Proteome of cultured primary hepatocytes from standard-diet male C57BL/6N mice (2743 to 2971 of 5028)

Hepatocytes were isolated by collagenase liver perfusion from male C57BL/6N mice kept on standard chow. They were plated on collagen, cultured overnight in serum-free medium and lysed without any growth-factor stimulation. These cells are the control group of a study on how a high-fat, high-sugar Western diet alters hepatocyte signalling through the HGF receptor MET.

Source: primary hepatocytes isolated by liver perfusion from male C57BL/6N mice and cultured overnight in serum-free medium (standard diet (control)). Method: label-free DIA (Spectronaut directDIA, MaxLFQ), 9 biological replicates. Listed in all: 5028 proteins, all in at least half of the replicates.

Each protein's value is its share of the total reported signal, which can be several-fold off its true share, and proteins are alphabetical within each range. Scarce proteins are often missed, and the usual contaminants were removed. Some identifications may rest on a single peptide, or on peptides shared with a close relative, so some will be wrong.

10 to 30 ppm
{"gene": "2200002D01Rik", "accession": "Q9D809", "description": "RIKEN cDNA 2200002D01 gene"}
{"gene": "Aak1", "accession": "Q3UHJ0", "description": "AP2-associated protein kinase 1"}
{"gene": "Aamp", "accession": "J3QN89", "description": "Angio-associated migratory cell protein"}
{"gene": "Acsl3", "accession": "Q9CZW4", "description": "Fatty acid CoA ligase Acsl3"}
{"gene": "Actr1a", "accession": "P61164", "description": "Alpha-centractin"}
{"gene": "Adissp", "accession": "Q9D1K7", "description": "Adipose-secreted signaling protein"}
{"gene": "Ado", "accession": "Q6PDY2", "description": "2-aminoethanethiol dioxygenase"}
{"gene": "Afg1l", "accession": "Q3V384", "description": "AFG1-like ATPase"}
{"gene": "Agfg2", "accession": "Q80WC7", "description": "Arf-GAP domain and FG repeat-containing protein 2"}
{"gene": "Aip", "accession": "O08915", "description": "AH receptor-interacting protein"}
{"gene": "Akr1c20", "accession": "Q8VC77", "description": "Akr1c20 protein"}
{"gene": "Akt2", "accession": "Q60823", "description": "RAC-beta serine/threonine-protein kinase"}
{"gene": "Alg10b", "accession": "Q3UGP8", "description": "Dol-P-Glc:Glc(2)Man(9)GlcNAc(2)-PP-Dol alpha-1,2-glucosyltransferase"}
{"gene": "Ap3s1", "accession": "Q9DCR2", "description": "AP-3 complex subunit sigma-1"}
{"gene": "Apoc4", "accession": "Q61268", "description": "Apolipoprotein C-IV"}
{"gene": "Arih1", "accession": "Q9Z1K5", "description": "E3 ubiquitin-protein ligase ARIH1"}
{"gene": "Arpin", "accession": "Q9D0A3", "description": "Arpin"}
{"gene": "Ascc2", "accession": "Q91WR3", "description": "Activating signal cointegrator 1 complex subunit 2"}
{"gene": "Ascc3", "accession": "E9PZJ8", "description": "Activating signal cointegrator 1 complex subunit 3"}
{"gene": "Asgr2", "accession": "P24721", "description": "Asialoglycoprotein receptor 2"}
{"gene": "Atp2b1", "accession": "G5E829", "description": "Plasma membrane calcium-transporting ATPase 1"}
{"gene": "Atp6ap1", "accession": "Q9R1Q9", "description": "V-type proton ATPase subunit S1"}
{"gene": "Atxn7l3b", "accession": "Q3UD01", "description": "Ataxin-7-like protein 3B"}
{"gene": "Aurkaip1", "accession": "Q9DCJ7", "description": "Small ribosomal subunit protein mS38"}
{"gene": "Bles03", "accession": "Q8VD62", "description": "UPF0696 protein C11orf68 homolog"}
{"gene": "Brk1", "accession": "Q91VR8", "description": "Protein BRICK1"}
{"gene": "C8b", "accession": "Q8BH35", "description": "Complement component C8 beta chain"}
{"gene": "Capn11", "accession": "Q6J756", "description": "Calpain-11"}
{"gene": "Carm1", "accession": "Q9WVG6", "description": "Histone-arginine methyltransferase CARM1"}
{"gene": "Cask", "accession": "O70589", "description": "Peripheral plasma membrane protein CASK"}
{"gene": "Casp6", "accession": "O08738", "description": "Caspase-6"}
{"gene": "Ccar1", "accession": "Q8CH18", "description": "Cell division cycle and apoptosis regulator protein 1"}
{"gene": "Cd63", "accession": "P41731", "description": "CD63 antigen"}
{"gene": "Cda", "accession": "P56389", "description": "Cytidine deaminase"}
{"gene": "Cdc34", "accession": "Q8CFI2", "description": "Ubiquitin-conjugating enzyme E2 R1"}
{"gene": "Cdk5", "accession": "P49615", "description": "Cyclin-dependent kinase 5"}
{"gene": "Cdk6", "accession": "Q64261", "description": "Cyclin-dependent kinase 6"}
{"gene": "Cdk9", "accession": "Q99J95", "description": "Cyclin-dependent kinase 9"}
{"gene": "Cert1", "accession": "Q9EQG9", "description": "Ceramide transfer protein"}
{"gene": "Cfdp1", "accession": "O88271", "description": "Craniofacial development protein 1"}
{"gene": "Chkb", "accession": "O55229", "description": "Choline/ethanolamine kinase"}
{"gene": "Clns1a", "accession": "Q923F1", "description": "Methylosome subunit pICln"}
{"gene": "Cmc2", "accession": "Q8K199", "description": "COX assembly mitochondrial protein 2 homolog"}
{"gene": "Cmtm8", "accession": "Q9CZR4", "description": "CKLF-like MARVEL transmembrane domain-containing protein 8"}
{"gene": "Coq5", "accession": "Q9CXI0", "description": "2-methoxy-6-polyprenyl-1,4-benzoquinol methylase, mitochondrial"}
{"gene": "Cox15", "accession": "Q8BJ03", "description": "Heme A synthase COX15"}
{"gene": "Cpsf4", "accession": "Q8BQZ5", "description": "Cleavage and polyadenylation specificity factor subunit 4"}
{"gene": "Csk", "accession": "P41241", "description": "Tyrosine-protein kinase CSK"}
{"gene": "Ctnnbl1", "accession": "Q9CWL8", "description": "Beta-catenin-like protein 1"}
{"gene": "Ctps2", "accession": "P70303", "description": "CTP synthase 2"}
{"gene": "Cutal", "accession": "Q9D1U5", "description": "CutA divalent cation tolerance homolog-like"}
{"gene": "Cyp4f16", "accession": "Q99N17", "description": "Cytochrome P450 CYP4F16"}
{"gene": "Dctn3", "accession": "Q9Z0Y1", "description": "Dynactin subunit 3"}
{"gene": "Dhx58", "accession": "Q99J87", "description": "ATP-dependent RNA helicase DHX58"}
{"gene": "Dis3", "accession": "Q9CSH3", "description": "Exosome complex exonuclease RRP44"}
{"gene": "Dmac2l", "accession": "Q9CRA7", "description": "ATP synthase subunit s, mitochondrial"}
{"gene": "Dnajb1", "accession": "Q9QYJ3", "description": "DnaJ homolog subfamily B member 1"}
{"gene": "Dnajc7", "accession": "Q9QYI3", "description": "DnaJ homolog subfamily C member 7"}
{"gene": "Dnase2", "accession": "P56542", "description": "Deoxyribonuclease-2-alpha"}
{"gene": "Dr1", "accession": "Q91WV0", "description": "Protein Dr1"}
{"gene": "Dsp", "accession": "E9Q557", "description": "Desmoplakin"}
{"gene": "Dtd1", "accession": "Q9DD18", "description": "D-aminoacyl-tRNA deacylase 1"}
{"gene": "Dynlrb1", "accession": "P62627", "description": "Dynein light chain roadblock-type 1"}
{"gene": "Enpp4", "accession": "Q8BTJ4", "description": "Bis(5'-adenosyl)-triphosphatase enpp4"}
{"gene": "Fam98b", "accession": "Q80VD1", "description": "Protein FAM98B"}
{"gene": "Farp1", "accession": "F8VPU2", "description": "FERM, ARHGEF and pleckstrin domain-containing protein 1"}
{"gene": "Fars2", "accession": "Q99M01", "description": "Phenylalanine--tRNA ligase, mitochondrial"}
{"gene": "Fbl", "accession": "P35550", "description": "rRNA 2'-O-methyltransferase fibrillarin"}
{"gene": "Fip1l1", "accession": "Q9D824", "description": "Pre-mRNA 3'-end-processing factor FIP1"}
{"gene": "Flot2", "accession": "Q60634", "description": "Flotillin-2"}
{"gene": "Fn3k", "accession": "Q9ER35", "description": "Fructosamine-3-kinase"}
{"gene": "Gabarapl2", "accession": "P60521", "description": "Gamma-aminobutyric acid receptor-associated protein-like 2"}
{"gene": "Gbp7", "accession": "Q91Z40", "description": "Guanylate-binding protein 7"}
{"gene": "Get4", "accession": "Q9D1H7", "description": "Golgi to ER traffic protein 4 homolog"}
{"gene": "Ggct", "accession": "Q9D7X8", "description": "Gamma-glutamylcyclotransferase"}
{"gene": "Gigyf2", "accession": "Q6Y7W8", "description": "GRB10-interacting GYF protein 2"}
{"gene": "Glrx5", "accession": "Q80Y14", "description": "Glutaredoxin-related protein 5, mitochondrial"}
{"gene": "Golgb1", "accession": "E9PVZ8", "description": "Golgin B1"}
{"gene": "Gosr1", "accession": "O88630", "description": "Golgi SNAP receptor complex member 1"}
{"gene": "Grwd1", "accession": "Q810D6", "description": "Glutamate-rich WD repeat-containing protein 1"}
{"gene": "Hars2", "accession": "Q99KK9", "description": "Histidine--tRNA ligase, mitochondrial"}
{"gene": "Hmgb2", "accession": "P30681", "description": "High mobility group protein B2"}
{"gene": "Hnrnph1", "accession": "O35737", "description": "Heterogeneous nuclear ribonucleoprotein H"}
{"gene": "Hspa14", "accession": "Q99M31", "description": "Heat shock 70 kDa protein 14"}
{"gene": "Ifih1", "accession": "Q8R5F7", "description": "Interferon-induced helicase C domain-containing protein 1"}
{"gene": "Ifngr1", "accession": "P15261", "description": "Interferon gamma receptor 1"}
{"gene": "Igha", "accession": "A0A075B6A3", "description": "Immunoglobulin heavy constant alpha"}
{"gene": "Inhca", "accession": "Q9DBD0", "description": "Inhibitor of carbonic anhydrase"}
{"gene": "Ireb2", "accession": "Q811J3", "description": "Iron-responsive element-binding protein 2"}
{"gene": "Ktn1", "accession": "A0A087WNW3", "description": "Kinectin 1"}
{"gene": "Larp4b", "accession": "Q6A0A2", "description": "La-related protein 4B"}
{"gene": "Ldlrap1", "accession": "Q8C142", "description": "Low density lipoprotein receptor adapter protein 1"}
{"gene": "Lgals1", "accession": "P16045", "description": "Galectin-1"}
{"gene": "Lgals3", "accession": "P16110", "description": "Galectin-3"}
{"gene": "Macf1", "accession": "Q9QXZ0", "description": "Microtubule-actin cross-linking factor 1, isoforms 1/2/3/4"}
{"gene": "Map1s", "accession": "Q8C052", "description": "Microtubule-associated protein 1S"}
{"gene": "Map2k4", "accession": "P47809", "description": "Dual specificity mitogen-activated protein kinase kinase 4"}
{"gene": "Map6", "accession": "Q7TSJ2", "description": "Microtubule-associated protein 6"}
{"gene": "Mbnl1", "accession": "A0A0A6YVV8", "description": "Muscleblind like splicing regulator 1"}
{"gene": "Mindy1", "accession": "Q76LS9", "description": "Ubiquitin carboxyl-terminal hydrolase MINDY-1"}
{"gene": "Minpp1", "accession": "Q9Z2L6", "description": "Multiple inositol polyphosphate phosphatase 1"}
{"gene": "Mocs3", "accession": "A2BDX3", "description": "Adenylyltransferase and sulfurtransferase MOCS3"}
{"gene": "Mrpl2", "accession": "Q9D773", "description": "Large ribosomal subunit protein uL2m"}
{"gene": "Mrpl24", "accession": "Q9CQ06", "description": "Large ribosomal subunit protein uL24m"}
{"gene": "Mrpl3", "accession": "Q99N95", "description": "Large ribosomal subunit protein uL3m"}
{"gene": "Mrpl43", "accession": "Q5RL20", "description": "Large ribosomal subunit protein mL43"}
{"gene": "Mrps25", "accession": "Q9D125", "description": "Small ribosomal subunit protein mS25"}
{"gene": "Mrps31", "accession": "Q61733", "description": "Small ribosomal subunit protein mS31"}
{"gene": "Mtm1", "accession": "Q9Z2C5", "description": "Myotubularin"}
{"gene": "Mup20", "accession": "Q5FW60", "description": "Major urinary protein 20"}
{"gene": "Ncbp1", "accession": "Q3UYV9", "description": "Nuclear cap-binding protein subunit 1"}
{"gene": "Ncbp2as2", "accession": "A0A0J9YTR2", "description": "Ncbp2 antisense 2 (head to head)"}
{"gene": "Ncstn", "accession": "P57716", "description": "Nicastrin"}
{"gene": "Ndufa4l2", "accession": "Q4FZG9", "description": "NADH dehydrogenase [ubiquinone] 1 alpha subcomplex subunit 4-like 2"}
{"gene": "Nfkbib", "accession": "Q60778", "description": "NF-kappa-B inhibitor beta"}
{"gene": "Nhlrc2", "accession": "Q8BZW8", "description": "NHL repeat-containing protein 2"}
{"gene": "Nhlrc3", "accession": "Q8CCH2", "description": "NHL repeat-containing protein 3"}
{"gene": "Nlrx1", "accession": "Q3TL44", "description": "NLR family member X1"}
{"gene": "Nmral1", "accession": "Q8K2T1", "description": "NmrA-like family domain-containing protein 1"}
{"gene": "Nnmt", "accession": "O55239", "description": "Nicotinamide N-methyltransferase"}
{"gene": "Nob1", "accession": "Q8BW10", "description": "RNA-binding protein NOB1"}
{"gene": "Nptn", "accession": "P97300", "description": "Neuroplastin"}
{"gene": "Nqo1", "accession": "Q64669", "description": "NAD(P)H dehydrogenase [quinone] 1"}
{"gene": "Ntmt1", "accession": "Q8R2U4", "description": "N-terminal Xaa-Pro-Lys N-methyltransferase 1"}
{"gene": "Nubp2", "accession": "Q9R061", "description": "Cytosolic Fe-S cluster assembly factor NUBP2"}
{"gene": "Nudt14", "accession": "Q9D142", "description": "Uridine diphosphate glucose pyrophosphatase NUDT14"}
{"gene": "Nudt2", "accession": "P56380", "description": "Bis(5'-nucleosyl)-tetraphosphatase [asymmetrical]"}
{"gene": "Nudt4", "accession": "Q8R2U6", "description": "Diphosphoinositol polyphosphate phosphohydrolase 2"}
{"gene": "Numb", "accession": "Q9QZS3", "description": "Protein numb homolog"}
{"gene": "Ociad2", "accession": "Q9D8W7", "description": "OCIA domain-containing protein 2"}
{"gene": "Ormdl2", "accession": "Q9CQZ0", "description": "ORM1-like protein 2"}
{"gene": "Osgep", "accession": "A0A0R4J1Y3", "description": "N(6)-L-threonylcarbamoyladenine synthase"}
{"gene": "Paip1", "accession": "Q8VE62", "description": "Polyadenylate-binding protein-interacting protein 1"}
{"gene": "Pdcd2", "accession": "P46718", "description": "Programmed cell death protein 2"}
{"gene": "Pef1", "accession": "Q8BFY6", "description": "Peflin"}
{"gene": "Pex11b", "accession": "Q9Z210", "description": "Peroxisomal membrane protein 11B"}
{"gene": "Pisd", "accession": "Q8BSF4", "description": "Phosphatidylserine decarboxylase proenzyme, mitochondrial"}
{"gene": "Pnkp", "accession": "Q9JLV6", "description": "Bifunctional polynucleotide phosphatase/kinase"}
{"gene": "Pnpla8", "accession": "Q8K1N1", "description": "Calcium-independent phospholipase A2-gamma"}
{"gene": "Ppm1f", "accession": "Q8CGA0", "description": "Protein phosphatase 1F"}
{"gene": "Ppp1r12a", "accession": "Q9DBR7", "description": "Protein phosphatase 1 regulatory subunit 12A"}
{"gene": "Ppp5c", "accession": "Q60676", "description": "Serine/threonine-protein phosphatase 5"}
{"gene": "Ppp6c", "accession": "Q9CQR6", "description": "Serine/threonine-protein phosphatase 6 catalytic subunit"}
{"gene": "Prkaa1", "accession": "Q5EG47", "description": "5'-AMP-activated protein kinase catalytic subunit alpha-1"}
{"gene": "Prkaca", "accession": "P05132", "description": "cAMP-dependent protein kinase catalytic subunit alpha"}
{"gene": "Prkra", "accession": "Q9WTX2", "description": "Interferon-inducible double-stranded RNA-dependent protein kinase activator A"}
{"gene": "Prorsd1", "accession": "Q9D820", "description": "Prolyl-tRNA synthetase associated domain-containing protein 1"}
{"gene": "Prrc2a", "accession": "Q7TSC1", "description": "Protein PRRC2A"}
{"gene": "Psme4", "accession": "Q5SSW2", "description": "Proteasome activator complex subunit 4"}
{"gene": "Psmg1", "accession": "Q9JK23", "description": "Proteasome assembly chaperone 1"}
{"gene": "Ptpn6", "accession": "P29351", "description": "Tyrosine-protein phosphatase non-receptor type 6"}
{"gene": "Pus1", "accession": "Q9WU56", "description": "Pseudouridylate synthase 1 homolog"}
{"gene": "Pusl1", "accession": "A2ADA5", "description": "tRNA pseudouridine synthase-like 1"}
{"gene": "Pxmp4", "accession": "Q9JJW0", "description": "Peroxisomal membrane protein 4"}
{"gene": "Rab32", "accession": "Q9CZE3", "description": "Ras-related protein Rab-32"}
{"gene": "Rab35", "accession": "Q6PHN9", "description": "Ras-related protein Rab-35"}
{"gene": "Rab4b", "accession": "Q91ZR1", "description": "Ras-related protein Rab-4B"}
{"gene": "Rars2", "accession": "Q3U186", "description": "Probable arginine--tRNA ligase, mitochondrial"}
{"gene": "Rbx1", "accession": "P62878", "description": "E3 ubiquitin-protein ligase RBX1"}
{"gene": "Rdh16", "accession": "O54909", "description": "Retinol dehydrogenase 16"}
{"gene": "Reep3", "accession": "Q99KK1", "description": "Receptor expression-enhancing protein 3"}
{"gene": "Retreg3", "accession": "Q9CQV4", "description": "Reticulophagy regulator 3"}
{"gene": "Ric8a", "accession": "Q3TIR3", "description": "Chaperone Ric-8A"}
{"gene": "Rmnd1", "accession": "Q8CI78", "description": "Required for meiotic nuclear division protein 1 homolog"}
{"gene": "Rock2", "accession": "F8VPK5", "description": "Rho-associated protein kinase"}
{"gene": "Rpl22l1", "accession": "Q9D7S7", "description": "Ribosomal protein eL22-like 1"}
{"gene": "Rras2", "accession": "P62071", "description": "Ras-related protein R-Ras2"}
{"gene": "Rtkn", "accession": "Q8C6B2", "description": "Rhotekin"}
{"gene": "Rufy3", "accession": "A0A0G2JFT8", "description": "RUN and FYVE domain containing 3"}
{"gene": "Scyl3", "accession": "Q9DBQ7", "description": "Protein-associating with the carboxyl-terminal domain of ezrin"}
{"gene": "Sdf2l1", "accession": "Q9ESP1", "description": "Stromal cell-derived factor 2-like protein 1"}
{"gene": "Sdsl", "accession": "Q8R238", "description": "Serine dehydratase-like"}
{"gene": "Sel1l", "accession": "Q9Z2G6", "description": "Protein sel-1 homolog 1"}
{"gene": "Serpina10", "accession": "Q8R121", "description": "Protein Z-dependent protease inhibitor"}
{"gene": "Serpina3m", "accession": "Q03734", "description": "Serine protease inhibitor A3M"}
{"gene": "Serpinf1", "accession": "P97298", "description": "Pigment epithelium-derived factor"}
{"gene": "Skic8", "accession": "Q9ERF3", "description": "Superkiller complex protein 8"}
{"gene": "Slc22a1", "accession": "O08966", "description": "Solute carrier family 22 member 1"}
{"gene": "Slc39a11", "accession": "Q8BWY7", "description": "Zinc transporter ZIP11"}
{"gene": "Smpd2", "accession": "O70572", "description": "Sphingomyelin phosphodiesterase 2"}
{"gene": "Snap29", "accession": "Q9ERB0", "description": "Synaptosomal-associated protein 29"}
{"gene": "Snapin", "accession": "Q9Z266", "description": "SNARE-associated protein Snapin"}
{"gene": "Snf8", "accession": "Q9CZ28", "description": "Vacuolar-sorting protein SNF8"}
{"gene": "Snrpc", "accession": "Q62241", "description": "U1 small nuclear ribonucleoprotein C"}
{"gene": "Snx24", "accession": "Q9CRB0", "description": "Sorting nexin-24"}
{"gene": "Sphk2", "accession": "Q9JIA7", "description": "Sphingosine kinase 2"}
{"gene": "Sra1", "accession": "Q80VJ2", "description": "Steroid receptor RNA activator 1"}
{"gene": "Src", "accession": "P05480", "description": "Proto-oncogene tyrosine-protein kinase Src"}
{"gene": "Sri", "accession": "Q6P069", "description": "Sorcin"}
{"gene": "Stat6", "accession": "P52633", "description": "Signal transducer and transcription activator 6"}
{"gene": "Stk38l", "accession": "Q7TSE6", "description": "Serine/threonine-protein kinase 38-like"}
{"gene": "Supt5h", "accession": "O55201", "description": "Transcription elongation factor SPT5"}
{"gene": "Synrg", "accession": "Q5SV85", "description": "Synergin gamma"}
{"gene": "Tap1", "accession": "P21958", "description": "Antigen peptide transporter 1"}
{"gene": "Tars3", "accession": "Q8BLY2", "description": "Threonine--tRNA ligase 2, cytoplasmic"}
{"gene": "Tefm", "accession": "Q5SSK3", "description": "Transcription elongation factor, mitochondrial"}
{"gene": "Thrap3", "accession": "Q569Z6", "description": "Thyroid hormone receptor-associated protein 3"}
{"gene": "Thumpd3", "accession": "P97770", "description": "tRNA (guanine(6)-N(2))-methyltransferase THUMP3"}
{"gene": "Timmdc1", "accession": "Q8BUY5", "description": "Complex I assembly factor TIMMDC1, mitochondrial"}
{"gene": "Tlcd4", "accession": "Q8CGF5", "description": "TLC domain-containing protein 4"}
{"gene": "Tm9sf1", "accession": "Q9DBU0", "description": "Transmembrane 9 superfamily member 1"}
{"gene": "Tmem120a", "accession": "Q8C1E7", "description": "Transmembrane protein 120A"}
{"gene": "Tmem160", "accession": "Q9D938", "description": "Transmembrane protein 160"}
{"gene": "Tns1", "accession": "E9Q0S6", "description": "Tensin-1"}
{"gene": "Tomm34", "accession": "Q9CYG7", "description": "Mitochondrial import receptor subunit TOM34"}
{"gene": "Tor2a", "accession": "Q8R1J9", "description": "Torsin-2A"}
{"gene": "Tppp", "accession": "Q7TQD2", "description": "Tubulin polymerization-promoting protein"}
{"gene": "Trappc1", "accession": "Q5NCF2", "description": "Trafficking protein particle complex subunit 1"}
{"gene": "Trim14", "accession": "Q8BVW3", "description": "Tripartite motif-containing protein 14"}
{"gene": "Trmt10c", "accession": "Q3UFY8", "description": "tRNA methyltransferase 10 homolog C"}
{"gene": "Trmt112", "accession": "Q9DCG9", "description": "Multifunctional methyltransferase subunit TRM112-like protein"}
{"gene": "Trmt2a", "accession": "Q8BNV1", "description": "tRNA (uracil-5-)-methyltransferase homolog A"}
{"gene": "Tsnax", "accession": "Q9QZE7", "description": "Translin-associated protein X"}
{"gene": "Tspan9", "accession": "Q8BJU2", "description": "Tetraspanin-9"}
{"gene": "U2surp", "accession": "Q6NV83", "description": "U2 snRNP-associated SURP motif-containing protein"}
{"gene": "Uba5", "accession": "Q8VE47", "description": "Ubiquitin-like modifier-activating enzyme 5"}
{"gene": "Ubac1", "accession": "Q8VDI7", "description": "Ubiquitin-associated domain-containing protein 1"}
{"gene": "Ube2b", "accession": "P63147", "description": "Ubiquitin-conjugating enzyme E2 B"}
{"gene": "Ube2j1", "accession": "Q9JJZ4", "description": "Ubiquitin-conjugating enzyme E2 J1"}
{"gene": "Ubl4a", "accession": "P21126", "description": "Ubiquitin-like protein 4A"}
{"gene": "Ubl5", "accession": "Q9EPV8", "description": "Ubiquitin-like protein 5"}
{"gene": "Usp15", "accession": "Q8R5H1", "description": "Ubiquitin carboxyl-terminal hydrolase 15"}
{"gene": "Vmp1", "accession": "Q99KU0", "description": "Vacuole membrane protein 1"}
{"gene": "Vti1b", "accession": "O88384", "description": "Vesicle transport through interaction with t-SNAREs homolog 1B"}
{"gene": "Washc2", "accession": "Q6PGL7", "description": "WASH complex subunit 2"}
{"gene": "Washc5", "accession": "Q8C2E7", "description": "WASH complex subunit 5"}
{"gene": "Xpot", "accession": "Q9CRT8", "description": "Exportin-T"}
{"gene": "Zbp1", "accession": "Q9QY24", "description": "Z-DNA-binding protein 1"}
{"gene": "Zw10", "accession": "O54692", "description": "Centromere/kinetochore protein zw10 homolog"}